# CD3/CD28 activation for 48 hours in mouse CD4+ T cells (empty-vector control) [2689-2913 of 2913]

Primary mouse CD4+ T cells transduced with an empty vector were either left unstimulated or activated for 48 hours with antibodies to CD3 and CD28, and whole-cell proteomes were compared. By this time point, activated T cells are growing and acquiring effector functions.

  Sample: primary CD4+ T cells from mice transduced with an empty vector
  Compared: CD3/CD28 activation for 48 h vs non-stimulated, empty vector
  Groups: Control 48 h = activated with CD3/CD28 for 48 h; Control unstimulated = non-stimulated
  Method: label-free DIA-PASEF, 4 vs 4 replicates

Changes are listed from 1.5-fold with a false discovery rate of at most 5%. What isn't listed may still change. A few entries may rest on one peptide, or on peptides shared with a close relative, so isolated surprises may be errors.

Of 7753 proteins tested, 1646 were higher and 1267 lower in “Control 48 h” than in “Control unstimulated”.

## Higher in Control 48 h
{"gene name": "Polr1e", "protein name": "DNA-directed RNA polymerase I subunit RPA49", "fold change": "1.6-fold", "q": "7e-08"}
{"gene name": "Dnlz", "protein name": "DNL-type zinc finger protein", "fold change": "1.6-fold", "q": 0.003}
{"gene name": "Lpxn", "protein name": "Leupaxin", "fold change": "1.6-fold", "q": "6e-08"}
{"gene name": "Chchd4", "protein name": "Mitochondrial intermembrane space import and assembly protein 40", "fold change": "1.6-fold", "q": 0.003}
{"gene name": "Pdia4", "protein name": "Protein disulfide-isomerase A4", "fold change": "1.6-fold", "q": "6e-08"}
{"gene name": "Ppfibp1", "protein name": "Liprin-beta-1", "fold change": "1.6-fold", "q": 0.0009}
{"gene name": "Mrps27", "protein name": "Small ribosomal subunit protein mS27", "fold change": "1.6-fold", "q": "3e-07"}
{"gene name": "Man1a2", "protein name": "Mannosyl-oligosaccharide 1,2-alpha-mannosidase IB", "fold change": "1.6-fold", "q": 0.0001}
{"gene name": "Kctd17", "protein name": "Potassium channel tetramerisation domain containing 17", "fold change": "1.6-fold", "q": "4e-05"}
{"gene name": "Dpy19l3", "protein name": "Protein C-mannosyl-transferase DPY19L3", "fold change": "1.6-fold", "q": 0.0003}
{"gene name": "Dhx29", "protein name": "ATP-dependent RNA helicase DHX29", "fold change": "1.6-fold", "q": "3e-07"}
{"gene name": "Clpp", "protein name": "ATP-dependent Clp protease proteolytic subunit, mitochondrial", "fold change": "1.6-fold", "q": "1e-05"}
{"gene name": "Cep76", "protein name": "Centrosomal protein of 76 kDa", "fold change": "1.6-fold", "q": 0.001}
{"gene name": "Phb2", "protein name": "Prohibitin-2", "fold change": "1.6-fold", "q": "1e-07"}
{"gene name": "Apoa1", "protein name": "Apolipoprotein A-I", "fold change": "1.6-fold", "q": 0.007}
{"gene name": "Mlx", "protein name": "Max-like protein X", "fold change": "1.6-fold", "q": 0.005}
{"gene name": "Hacd2", "protein name": "Very-long-chain (3R)-3-hydroxyacyl-CoA dehydratase 2", "fold change": "1.6-fold", "q": 0.0002}
{"gene name": "Ddx52", "protein name": "Probable ATP-dependent RNA helicase DDX52", "fold change": "1.6-fold", "q": "9e-08"}
{"gene name": "Rpl22l1", "protein name": "Ribosomal protein eL22-like 1", "fold change": "1.6-fold", "q": "6e-07"}
{"gene name": "Pdp1", "protein name": "[Pyruvate dehydrogenase [acetyl-transferring]]-phosphatase 1, mitochondrial", "fold change": "1.6-fold", "q": "9e-06"}
{"gene name": "S100a4", "protein name": "Protein S100-A4", "fold change": "1.6-fold", "q": 0.001}
{"gene name": "Lrpprc", "protein name": "Leucine-rich PPR motif-containing protein, mitochondrial", "fold change": "1.6-fold", "q": "1e-07"}
{"gene name": "Mecr", "protein name": "Enoyl-[acyl-carrier-protein] reductase, mitochondrial", "fold change": "1.6-fold", "q": "4e-06"}
{"gene name": "Adat2", "protein name": "tRNA-specific adenosine deaminase 2", "fold change": "1.6-fold", "q": "4e-05"}
{"gene name": "Slc35a1", "protein name": "CMP-sialic acid transporter", "fold change": "1.6-fold", "q": "3e-06"}
{"gene name": "Gemin5", "protein name": "Gem-associated protein 5", "fold change": "1.6-fold", "q": "1e-07"}
{"gene name": "Yipf5", "protein name": "Protein YIPF5", "fold change": "1.6-fold", "q": "2e-06"}
{"gene name": "Tmem143", "protein name": "Transmembrane protein 143", "fold change": "1.6-fold", "q": 0.02}
{"gene name": "Urb2", "protein name": "URB2 ribosome biogenesis 2 homolog (S. cerevisiae)", "fold change": "1.6-fold", "q": "9e-07"}
{"gene name": "Atf7", "protein name": "Cyclic AMP-dependent transcription factor ATF-7", "fold change": "1.6-fold", "q": "2e-05"}
{"gene name": "Pin1", "protein name": "Peptidyl-prolyl cis-trans isomerase NIMA-interacting 1", "fold change": "1.6-fold", "q": "6e-07"}
{"gene name": "Slc39a11", "protein name": "Zinc transporter ZIP11", "fold change": "1.6-fold", "q": 0.003}
{"gene name": "Use1", "protein name": "Vesicle transport protein USE1", "fold change": "1.6-fold", "q": "3e-07"}
{"gene name": "Rab11fip1", "protein name": "RAB11 family interacting protein 1 (class I)", "fold change": "1.6-fold", "q": "5e-06"}
{"gene name": "Plxnd1", "protein name": "Plexin-D1", "fold change": "1.6-fold", "q": 0.04}
{"gene name": "Tgif2", "protein name": "Homeobox protein TGIF2", "fold change": "1.6-fold", "q": 0.01}
{"gene name": "Stoml2", "protein name": "Stomatin-like protein 2, mitochondrial", "fold change": "1.6-fold", "q": "1e-06"}
{"gene name": "Mrpl49", "protein name": "Large ribosomal subunit protein mL49", "fold change": "1.6-fold", "q": "7e-07"}
{"gene name": "Aprt", "protein name": "Adenine phosphoribosyltransferase", "fold change": "1.6-fold", "q": "7e-06"}
{"gene name": "Nfxl1", "protein name": "Nuclear transcription factor, X-box binding-like 1", "fold change": "1.6-fold", "q": "8e-05"}
{"gene name": "Gas2l3", "protein name": "GAS2-like protein 3", "fold change": "1.6-fold", "q": 0.0001}
{"gene name": "Spdl1", "protein name": "Protein Spindly", "fold change": "1.6-fold", "q": "1e-06"}
{"gene name": "Utp18", "protein name": "U3 small nucleolar RNA-associated protein 18 homolog", "fold change": "1.6-fold", "q": "2e-07"}
{"gene name": "Med25", "protein name": "Mediator of RNA polymerase II transcription subunit 25", "fold change": "1.6-fold", "q": "8e-05"}
{"gene name": "Ankrd52", "protein name": "Serine/threonine-protein phosphatase 6 regulatory ankyrin repeat subunit C", "fold change": "1.6-fold", "q": "6e-07"}
{"gene name": "Cd44", "protein name": "CD44 antigen", "fold change": "1.6-fold", "q": "1e-05"}
{"gene name": "Nol8", "protein name": "Nucleolar protein 8", "fold change": "1.6-fold", "q": "2e-07"}
{"gene name": "Mettl15", "protein name": "12S rRNA N(4)-cytidine methyltransferase METTL15", "fold change": "1.6-fold", "q": 0.0003}
{"gene name": "Atp5pb", "protein name": "ATP synthase peripheral stalk subunit b, mitochondrial", "fold change": "1.6-fold", "q": "4e-07"}
{"gene name": "Nipsnap3b", "protein name": "Protein NipSnap homolog 3B", "fold change": "1.6-fold", "q": "1e-06"}
{"gene name": "Hsp90b1", "protein name": "Endoplasmin", "fold change": "1.6-fold", "q": "5e-06"}
{"gene name": "Rel", "protein name": "Proto-oncogene c-Rel", "fold change": "1.6-fold", "q": "3e-07"}
{"gene name": "Rnf10", "protein name": "E3 ubiquitin-protein ligase RNF10", "fold change": "1.6-fold", "q": 0.0005}
{"gene name": "Tfdp1", "protein name": "Transcription factor Dp-1", "fold change": "1.6-fold", "q": "3e-06"}
{"gene name": "Pla2g15", "protein name": "Lysosomal phospholipase A and acyltransferase", "fold change": "1.6-fold", "q": 0.002}
{"gene name": "Utp14a", "protein name": "U3 small nucleolar RNA-associated protein 14 homolog A", "fold change": "1.6-fold", "q": "1e-07"}
{"gene name": "Gata3", "protein name": "Trans-acting T-cell-specific transcription factor GATA-3", "fold change": "1.6-fold", "q": "2e-05"}
{"gene name": "Otud7b", "protein name": "OTU domain-containing protein 7B", "fold change": "1.6-fold", "q": "1e-06"}
{"gene name": "Parp4", "protein name": "Protein mono-ADP-ribosyltransferase PARP4", "fold change": "1.6-fold", "q": "8e-05"}
{"gene name": "8030462N17Rik", "protein name": "RIKEN cDNA 8030462N17 gene", "fold change": "1.6-fold", "q": 0.0004}
{"gene name": "Psenen", "protein name": "Gamma-secretase subunit PEN-2", "fold change": "1.6-fold", "q": 0.03}
{"gene name": "Tent4b", "protein name": "Terminal nucleotidyltransferase 4B", "fold change": "1.6-fold", "q": "1e-06"}
{"gene name": "Grap", "protein name": "GRB2-related adapter protein", "fold change": "1.6-fold", "q": "7e-07"}
{"gene name": "Ung", "protein name": "Uracil-DNA glycosylase", "fold change": "1.6-fold", "q": 0.0006}
{"gene name": "Herc2", "protein name": "E3 ubiquitin-protein ligase HERC2", "fold change": "1.6-fold", "q": "6e-05"}
{"gene name": "Dnajc3", "protein name": "DnaJ homolog subfamily C member 3", "fold change": "1.6-fold", "q": "3e-07"}
{"gene name": "Pisd", "protein name": "Phosphatidylserine decarboxylase proenzyme, mitochondrial", "fold change": "1.6-fold", "q": "1e-06"}
{"gene name": "Eurl", "protein name": "Protein EURL homolog", "fold change": "1.6-fold", "q": "4e-06"}
{"gene name": "Gusb", "protein name": "Beta-glucuronidase", "fold change": "1.6-fold", "q": "1e-06"}
{"gene name": "Itm2b", "protein name": "Integral membrane protein 2B", "fold change": "1.6-fold", "q": "9e-05"}
{"gene name": "Nifk", "protein name": "MKI67 FHA domain-interacting nucleolar phosphoprotein", "fold change": "1.6-fold", "q": "1e-06"}
{"gene name": "Gnl3", "protein name": "Guanine nucleotide-binding protein-like 3", "fold change": "1.6-fold", "q": "1e-06"}
{"gene name": "P4ha2", "protein name": "Prolyl 4-hydroxylase subunit alpha-2", "fold change": "1.6-fold", "q": "3e-05"}
{"gene name": "Mrpl4", "protein name": "Large ribosomal subunit protein uL4m", "fold change": "1.6-fold", "q": "1e-06"}
{"gene name": "Rtn4ip1", "protein name": "NAD(P)H oxidoreductase RTN4IP1, mitochondrial", "fold change": "1.6-fold", "q": 0.0004}
{"gene name": "Fchsd2", "protein name": "F-BAR and double SH3 domains protein 2", "fold change": "1.6-fold", "q": 0.01}
{"gene name": "Naa50", "protein name": "N-alpha-acetyltransferase 50", "fold change": "1.6-fold", "q": "4e-07"}
{"gene name": "Mrps12", "protein name": "Small ribosomal subunit protein uS12m", "fold change": "1.6-fold", "q": 0.0004}
{"gene name": "Spcs1", "protein name": "Signal peptidase complex subunit 1", "fold change": "1.6-fold", "q": "4e-06"}
{"gene name": "Pex12", "protein name": "Peroxisome assembly protein 12", "fold change": "1.6-fold", "q": 0.0002}
{"gene name": "Caprin1", "protein name": "Caprin-1", "fold change": "1.6-fold", "q": "8e-08"}
{"gene name": "Thada", "protein name": "tRNA (32-2'-O)-methyltransferase regulator THADA", "fold change": "1.6-fold", "q": "5e-06"}
{"gene name": "Znf428", "protein name": "Zinc finger protein 428", "fold change": "1.6-fold", "q": 0.003}
{"gene name": "Rnf168", "protein name": "E3 ubiquitin-protein ligase RNF168", "fold change": "1.6-fold", "q": 0.03}
{"gene name": "Ergic2", "protein name": "Endoplasmic reticulum-Golgi intermediate compartment protein 2", "fold change": "1.6-fold", "q": "8e-05"}
{"gene name": "Ndufa8", "protein name": "NADH dehydrogenase [ubiquinone] 1 alpha subcomplex subunit 8", "fold change": "1.6-fold", "q": "8e-08"}
{"gene name": "Ddx18", "protein name": "ATP-dependent RNA helicase DDX18", "fold change": "1.6-fold", "q": "4e-07"}
{"gene name": "Ermp1", "protein name": "Endoplasmic reticulum metallopeptidase 1", "fold change": "1.6-fold", "q": "1e-06"}
{"gene name": "Pdcd2l", "protein name": "Programmed cell death protein 2-like", "fold change": "1.6-fold", "q": 0.0003}
{"gene name": "Tm9sf3", "protein name": "Transmembrane 9 superfamily member 3", "fold change": "1.6-fold", "q": "4e-06"}
{"gene name": "Frrs1", "protein name": "Ferric-chelate reductase 1", "fold change": "1.6-fold", "q": "3e-06"}
{"gene name": "Psmb5", "protein name": "Proteasome subunit beta type-5", "fold change": "1.6-fold", "q": "1e-06"}
{"gene name": "Nlrx1", "protein name": "NLR family member X1", "fold change": "1.6-fold", "q": "2e-05"}
{"gene name": "Col1a1", "protein name": "Collagen alpha-1(I) chain", "fold change": "1.6-fold", "q": 0.0008}
{"gene name": "Sod2", "protein name": "Superoxide dismutase [Mn], mitochondrial", "fold change": "1.6-fold", "q": "3e-07"}
{"gene name": "Snx17", "protein name": "Sorting nexin-17", "fold change": "1.6-fold", "q": "7e-06"}
{"gene name": "Gemin8", "protein name": "Gem-associated protein 8", "fold change": "1.6-fold", "q": "1e-06"}
{"gene name": "mt-Co3", "protein name": "Cytochrome c oxidase subunit 3", "fold change": "1.5-fold", "q": 0.0004}
{"gene name": "Mto1", "protein name": "5-taurinomethyluridine-[tRNA] synthase subunit MTO1, mitochondrial", "fold change": "1.5-fold", "q": 0.001}
{"gene name": "Dnaja4", "protein name": "DnaJ homolog subfamily A member 4", "fold change": "1.5-fold", "q": 0.001}
{"gene name": "Dhrs7b", "protein name": "Dehydrogenase/reductase SDR family member 7B", "fold change": "1.5-fold", "q": "2e-06"}
{"gene name": "Rlim", "protein name": "E3 ubiquitin-protein ligase RLIM", "fold change": "1.5-fold", "q": "2e-05"}
{"gene name": "Bri3bp", "protein name": "BRI3-binding protein", "fold change": "1.5-fold", "q": "1e-05"}
{"gene name": "Vma22", "protein name": "Vacuolar ATPase assembly protein VMA22", "fold change": "1.5-fold", "q": "7e-07"}
{"gene name": "Miga1", "protein name": "Mitoguardin 1", "fold change": "1.5-fold", "q": 0.02}
{"gene name": "Stard3", "protein name": "StAR-related lipid transfer protein 3", "fold change": "1.5-fold", "q": 0.02}
{"gene name": "Tmem126b", "protein name": "Complex I assembly factor TMEM126B, mitochondrial", "fold change": "1.5-fold", "q": 0.0002}
{"gene name": "Nptn", "protein name": "Neuroplastin", "fold change": "1.5-fold", "q": "1e-05"}
{"gene name": "Qpctl", "protein name": "Glutaminyl-peptide cyclotransferase-like protein", "fold change": "1.5-fold", "q": "5e-05"}
{"gene name": "Tmem68", "protein name": "DGAT1/2-independent enzyme synthesizing storage lipids", "fold change": "1.5-fold", "q": 0.02}
{"gene name": "Abl2", "protein name": "Tyrosine-protein kinase", "fold change": "1.5-fold", "q": 0.003}
{"gene name": "Uhrf1bp1", "protein name": "UHRF1 (ICBP90) binding protein 1", "fold change": "1.5-fold", "q": 0.02}
{"gene name": "Nadk2", "protein name": "NAD kinase 2, mitochondrial", "fold change": "1.5-fold", "q": "4e-06"}
{"gene name": "Elmo2", "protein name": "Engulfment and cell motility protein 2", "fold change": "1.5-fold", "q": "3e-07"}
{"gene name": "Tdg", "protein name": "G/T mismatch-specific thymine DNA glycosylase", "fold change": "1.5-fold", "q": "7e-07"}
{"gene name": "Mtfr1", "protein name": "Mitochondrial fission regulator 1", "fold change": "1.5-fold", "q": 0.04}
{"gene name": "Gan", "protein name": "Gigaxonin", "fold change": "1.5-fold", "q": "5e-05"}
{"gene name": "Plac8", "protein name": "Placenta-specific gene 8 protein", "fold change": "1.5-fold", "q": "6e-05"}
{"gene name": "Spcs2", "protein name": "Signal peptidase complex subunit 2", "fold change": "1.5-fold", "q": "6e-07"}
{"gene name": "Ythdf2", "protein name": "YTH domain-containing family protein 2", "fold change": "1.5-fold", "q": "1e-07"}
{"gene name": "Rab5if", "protein name": "GEL complex subunit OPTI", "fold change": "1.5-fold", "q": 0.0002}
{"gene name": "Gpr107", "protein name": "Protein GPR107", "fold change": "1.5-fold", "q": 0.002}
{"gene name": "Atp5pd", "protein name": "ATP synthase peripheral stalk subunit d, mitochondrial", "fold change": "1.5-fold", "q": "8e-07"}
{"gene name": "Bckdhb", "protein name": "2-oxoisovalerate dehydrogenase subunit beta, mitochondrial", "fold change": "1.5-fold", "q": 0.009}
{"gene name": "Q91WD4", "protein name": "UPF0415 protein C7orf25 homolog", "fold change": "1.5-fold", "q": 0.0006}
{"gene name": "Tmem9b", "protein name": "Transmembrane protein 9B", "fold change": "1.5-fold", "q": "2e-07"}
{"gene name": "Erp44", "protein name": "Endoplasmic reticulum resident protein 44", "fold change": "1.5-fold", "q": "4e-06"}
{"gene name": "Pdzd8", "protein name": "PDZ domain-containing protein 8", "fold change": "1.5-fold", "q": "7e-06"}
{"gene name": "Snapc1", "protein name": "snRNA-activating protein complex subunit 1", "fold change": "1.5-fold", "q": 0.002}
{"gene name": "Eef1e1", "protein name": "Eukaryotic translation elongation factor 1 epsilon-1", "fold change": "1.5-fold", "q": "7e-07"}
{"gene name": "Trmt61a", "protein name": "tRNA (adenine(58)-N(1))-methyltransferase catalytic subunit TRMT61A", "fold change": "1.5-fold", "q": "2e-06"}
{"gene name": "Nabp1", "protein name": "SOSS complex subunit B2", "fold change": "1.5-fold", "q": "1e-06"}
{"gene name": "Adck5", "protein name": "Uncharacterized aarF domain-containing protein kinase 5", "fold change": "1.5-fold", "q": 0.0007}
{"gene name": "Uqcrb", "protein name": "Cytochrome b-c1 complex subunit 7", "fold change": "1.5-fold", "q": "2e-06"}
{"gene name": "Tut1", "protein name": "Speckle targeted PIP5K1A-regulated poly(A) polymerase", "fold change": "1.5-fold", "q": "2e-05"}
{"gene name": "Rexo4", "protein name": "RNA exonuclease 4", "fold change": "1.5-fold", "q": "5e-07"}
{"gene name": "Miga2", "protein name": "Mitoguardin 2", "fold change": "1.5-fold", "q": 0.008}
{"gene name": "Ccdc127", "protein name": "Coiled-coil domain-containing protein 127", "fold change": "1.5-fold", "q": 0.0003}
{"gene name": "Rsrp1", "protein name": "Arginine/serine-rich protein 1", "fold change": "1.5-fold", "q": 0.004}
{"gene name": "Cyp20a1", "protein name": "Cytochrome P450 20A1", "fold change": "1.5-fold", "q": "9e-07"}
{"gene name": "Derl1", "protein name": "Derlin-1", "fold change": "1.5-fold", "q": "8e-07"}
{"gene name": "Ciao1", "protein name": "Probable cytosolic iron-sulfur protein assembly protein CIAO1", "fold change": "1.5-fold", "q": "3e-06"}
{"gene name": "Ecsit", "protein name": "Evolutionarily conserved signaling intermediate in Toll pathway, mitochondrial", "fold change": "1.5-fold", "q": "3e-06"}
{"gene name": "Csnk2a1", "protein name": "Casein kinase II subunit alpha", "fold change": "1.5-fold", "q": "1e-06"}
{"gene name": "Rsl1d1", "protein name": "Ribosomal L1 domain-containing protein 1", "fold change": "1.5-fold", "q": "6e-07"}
{"gene name": "Bfar", "protein name": "Bifunctional apoptosis regulator", "fold change": "1.5-fold", "q": 0.008}
{"gene name": "Nop9", "protein name": "Nucleolar protein 9", "fold change": "1.5-fold", "q": "3e-06"}
{"gene name": "Rrp36", "protein name": "rRNA biogenesis protein RRP36", "fold change": "1.5-fold", "q": "2e-06"}
{"gene name": "Fbxl4", "protein name": "F-box/LRR-repeat protein 4", "fold change": "1.5-fold", "q": 0.009}
{"gene name": "Trappc14", "protein name": "Trafficking protein particle complex subunit 14", "fold change": "1.5-fold", "q": 0.01}
{"gene name": "Itfg1", "protein name": "T-cell immunomodulatory protein", "fold change": "1.5-fold", "q": 0.0002}
{"gene name": "Dynlt1", "protein name": "Dynein light chain Tctex-type 1", "fold change": "1.5-fold", "q": "1e-05"}
{"gene name": "Casp1", "protein name": "Caspase-1", "fold change": "1.5-fold", "q": "4e-07"}
{"gene name": "Igf2r", "protein name": "Cation-independent mannose-6-phosphate receptor", "fold change": "1.5-fold", "q": "5e-07"}
{"gene name": "Maco1", "protein name": "Macoilin", "fold change": "1.5-fold", "q": 0.001}
{"gene name": "Timm17b", "protein name": "Mitochondrial import inner membrane translocase subunit Tim17-B", "fold change": "1.5-fold", "q": 0.01}
{"gene name": "Lman2", "protein name": "Vesicular integral-membrane protein VIP36", "fold change": "1.5-fold", "q": "5e-06"}
{"gene name": "Eif4a2", "protein name": "Eukaryotic initiation factor 4A-II", "fold change": "1.5-fold", "q": "5e-05"}
{"gene name": "Mt2", "protein name": "Metallothionein-2", "fold change": "1.5-fold", "q": 0.002}
{"gene name": "Rbl2", "protein name": "Retinoblastoma-like protein 2", "fold change": "1.5-fold", "q": 0.0004}
{"gene name": "Tmem43", "protein name": "Transmembrane protein 43", "fold change": "1.5-fold", "q": "3e-07"}
{"gene name": "Slc25a10", "protein name": "Mitochondrial dicarboxylate carrier", "fold change": "1.5-fold", "q": "8e-07"}
{"gene name": "Zfp106", "protein name": "Zinc finger protein 106", "fold change": "1.5-fold", "q": "2e-06"}
{"gene name": "Usp10", "protein name": "Ubiquitin carboxyl-terminal hydrolase 10", "fold change": "1.5-fold", "q": "8e-06"}
{"gene name": "Usp16", "protein name": "Ubiquitin carboxyl-terminal hydrolase 16", "fold change": "1.5-fold", "q": "5e-06"}
{"gene name": "Nckap1", "protein name": "Nck-associated protein 1", "fold change": "1.5-fold", "q": 0.03}
{"gene name": "Med11", "protein name": "Mediator of RNA polymerase II transcription subunit 11", "fold change": "1.5-fold", "q": 0.0004}
{"gene name": "Idh3g", "protein name": "Isocitrate dehydrogenase [NAD] subunit gamma 1, mitochondrial", "fold change": "1.5-fold", "q": 0.0001}
{"gene name": "Ddx20", "protein name": "Probable ATP-dependent RNA helicase DDX20", "fold change": "1.5-fold", "q": "3e-07"}
{"gene name": "Nucb1", "protein name": "Nucleobindin-1", "fold change": "1.5-fold", "q": "1e-06"}
{"gene name": "Rad51", "protein name": "DNA repair protein RAD51 homolog 1", "fold change": "1.5-fold", "q": "6e-05"}
{"gene name": "Riox2", "protein name": "Ribosomal oxygenase 2", "fold change": "1.5-fold", "q": "2e-07"}
{"gene name": "Arid3b", "protein name": "AT-rich interactive domain-containing protein 3B", "fold change": "1.5-fold", "q": 0.05}
{"gene name": "Mrpl9", "protein name": "Large ribosomal subunit protein bL9m", "fold change": "1.5-fold", "q": "1e-05"}
{"gene name": "Zmiz2", "protein name": "Zinc finger MIZ domain-containing protein 2", "fold change": "1.5-fold", "q": 0.003}
{"gene name": "Eci1", "protein name": "Enoyl-CoA delta isomerase 1, mitochondrial", "fold change": "1.5-fold", "q": "1e-07"}
{"gene name": "Bag5", "protein name": "BAG family molecular chaperone regulator 5", "fold change": "1.5-fold", "q": "2e-05"}
{"gene name": "Orai1", "protein name": "Calcium release-activated calcium channel protein 1", "fold change": "1.5-fold", "q": 0.001}
{"gene name": "Usp19", "protein name": "Ubiquitin carboxyl-terminal hydrolase 19", "fold change": "1.5-fold", "q": "7e-07"}
{"gene name": "Lipt1", "protein name": "Lipoyl amidotransferase LIPT1, mitochondrial", "fold change": "1.5-fold", "q": "7e-05"}
{"gene name": "Mrpl24", "protein name": "Large ribosomal subunit protein uL24m", "fold change": "1.5-fold", "q": "6e-06"}
{"gene name": "Aim2", "protein name": "Interferon-inducible protein AIM2", "fold change": "1.5-fold", "q": "1e-05"}
{"gene name": "Tnip2", "protein name": "TNFAIP3-interacting protein 2", "fold change": "1.5-fold", "q": 0.0002}
{"gene name": "Mindy1", "protein name": "Ubiquitin carboxyl-terminal hydrolase MINDY-1", "fold change": "1.5-fold", "q": 0.002}
{"gene name": "Ndufa12", "protein name": "NADH dehydrogenase [ubiquinone] 1 alpha subcomplex subunit 12", "fold change": "1.5-fold", "q": "4e-06"}
{"gene name": "Lemd2", "protein name": "LEM domain-containing protein 2", "fold change": "1.5-fold", "q": "2e-05"}
{"gene name": "Ttc7b", "protein name": "Tetratricopeptide repeat protein 7B", "fold change": "1.5-fold", "q": 0.007}
{"gene name": "Alg12", "protein name": "Dol-P-Man:Man(7)GlcNAc(2)-PP-Dol alpha-1,6-mannosyltransferase", "fold change": "1.5-fold", "q": 0.003}
{"gene name": "Glud1", "protein name": "Glutamate dehydrogenase 1, mitochondrial", "fold change": "1.5-fold", "q": "1e-07"}
{"gene name": "Mrpl16", "protein name": "Large ribosomal subunit protein uL16m", "fold change": "1.5-fold", "q": "1e-06"}
{"gene name": "Dnajc21", "protein name": "DnaJ homolog subfamily C member 21", "fold change": "1.5-fold", "q": "8e-07"}
{"gene name": "Mrpl53", "protein name": "Large ribosomal subunit protein mL53", "fold change": "1.5-fold", "q": "1e-05"}
{"gene name": "Lpcat4", "protein name": "Lysophospholipid acyltransferase LPCAT4", "fold change": "1.5-fold", "q": 0.0002}
{"gene name": "Unc45a", "protein name": "Protein unc-45 homolog A", "fold change": "1.5-fold", "q": "5e-07"}
{"gene name": "Uqcrc1", "protein name": "Cytochrome b-c1 complex subunit 1, mitochondrial", "fold change": "1.5-fold", "q": "6e-07"}
{"gene name": "Kiaa2013", "protein name": "Uncharacterized protein KIAA2013", "fold change": "1.5-fold", "q": "6e-05"}
{"gene name": "Slc25a3", "protein name": "Solute carrier family 25 member 3", "fold change": "1.5-fold", "q": "2e-05"}
{"gene name": "Utp25", "protein name": "U3 small nucleolar RNA-associated protein 25 homolog", "fold change": "1.5-fold", "q": "1e-07"}
{"gene name": "Nup54", "protein name": "Nuclear pore complex protein Nup54", "fold change": "1.5-fold", "q": "4e-07"}
{"gene name": "Mettl1", "protein name": "tRNA (guanine-N(7)-)-methyltransferase", "fold change": "1.5-fold", "q": "1e-06"}
{"gene name": "Bola3", "protein name": "BolA-like protein 3", "fold change": "1.5-fold", "q": 0.04}
{"gene name": "Stard7", "protein name": "StAR-related lipid transfer protein 7, mitochondrial", "fold change": "1.5-fold", "q": 0.0002}
{"gene name": "Afg2b", "protein name": "ATPase family gene 2 protein homolog B", "fold change": "1.5-fold", "q": 0.001}
{"gene name": "Ndufb3", "protein name": "NADH dehydrogenase [ubiquinone] 1 beta subcomplex subunit 3", "fold change": "1.5-fold", "q": "2e-06"}
{"gene name": "Trmt44", "protein name": "Probable tRNA (uracil-O(2)-)-methyltransferase", "fold change": "1.5-fold", "q": 0.02}
{"gene name": "Ak2", "protein name": "Adenylate kinase 2, mitochondrial", "fold change": "1.5-fold", "q": "1e-07"}
{"gene name": "C1d", "protein name": "Nuclear nucleic acid-binding protein C1D", "fold change": "1.5-fold", "q": 0.001}
{"gene name": "Sdhaf1", "protein name": "Succinate dehydrogenase assembly factor 1, mitochondrial", "fold change": "1.5-fold", "q": 0.0004}
{"gene name": "Mydgf", "protein name": "Myeloid-derived growth factor", "fold change": "1.5-fold", "q": "4e-07"}
{"gene name": "Rps12", "protein name": "Small ribosomal subunit protein eS12", "fold change": "1.5-fold", "q": "8e-06"}
{"gene name": "Eif4g1", "protein name": "Eukaryotic translation initiation factor 4, gamma 1", "fold change": "1.5-fold", "q": "1e-07"}
{"gene name": "Dcaf13", "protein name": "DDB1- and CUL4-associated factor 13", "fold change": "1.5-fold", "q": "7e-06"}
{"gene name": "Herpud2", "protein name": "Homocysteine-responsive endoplasmic reticulum-resident ubiquitin-like domain member 2 protein", "fold change": "1.5-fold", "q": 0.004}
{"gene name": "Nfu1", "protein name": "NFU1 iron-sulfur cluster scaffold homolog, mitochondrial", "fold change": "1.5-fold", "q": "4e-07"}
{"gene name": "Eif1ad13", "protein name": "Eukaryotic translation initiation factor 4C", "fold change": "1.5-fold", "q": "4e-06"}
{"gene name": "Mfge8", "protein name": "Lactadherin", "fold change": "1.5-fold", "q": "2e-05"}
{"gene name": "Insr", "protein name": "Insulin receptor", "fold change": "1.5-fold", "q": 0.006}
{"gene name": "Sac3d1", "protein name": "SAC3 domain-containing protein 1", "fold change": "1.5-fold", "q": 0.03}
{"gene name": "Mettl13", "protein name": "eEF1A lysine and N-terminal methyltransferase", "fold change": "1.5-fold", "q": "1e-06"}
{"gene name": "Grwd1", "protein name": "Glutamate-rich WD repeat-containing protein 1", "fold change": "1.5-fold", "q": 0.0001}
{"gene name": "Mrfap1", "protein name": "MORF4 family-associated protein 1", "fold change": "1.5-fold", "q": 0.03}
{"gene name": "Slx9", "protein name": "Ribosome biogenesis protein SLX9 homolog", "fold change": "1.5-fold", "q": "3e-06"}
{"gene name": "Tbc1d25", "protein name": "TBC1 domain family member 25", "fold change": "1.5-fold", "q": 0.001}
{"gene name": "Tmx1", "protein name": "Thioredoxin-related transmembrane protein 1", "fold change": "1.5-fold", "q": "7e-05"}
{"gene name": "Nxn", "protein name": "Nucleoredoxin", "fold change": "1.5-fold", "q": 0.0001}